Pdia4 Protein disulfide-isomerase A4 in Mesocricetus auratus [A0A1U7RH50]

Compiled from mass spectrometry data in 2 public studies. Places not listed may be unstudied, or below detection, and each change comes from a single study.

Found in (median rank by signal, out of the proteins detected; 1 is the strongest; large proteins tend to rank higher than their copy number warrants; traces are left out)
  BHK-21 cells	no. 68 of 7000 (1 study)
  inferior colliculus	no. 970 of 5000 (1 study)

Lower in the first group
  4 °C cold exposure vs 37 °C — hamster BHK-21 fibroblast cells — 1.6x (n=4)